Title: Aedes aegypti 5571437 – HTH La-type RNA-binding domain-containing protein

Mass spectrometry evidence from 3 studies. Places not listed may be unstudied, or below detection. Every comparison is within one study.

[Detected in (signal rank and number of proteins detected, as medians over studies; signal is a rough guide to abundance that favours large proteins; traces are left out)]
  larva: #390 of 860 (1 study)
  Aag-2 cells: #630 of 1400 (1 study)
  Aag-2 cells (Aedes aegypti with Chikungunya virus): #690 of 1300 (1 study)
  testis (Aedes aegypti with Wolbachia pipientis): #1000 of 2400 (1 study)

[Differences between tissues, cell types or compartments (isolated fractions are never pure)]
  Aedes aegypti; early embryo vs testis: quantified only in testis (n=3)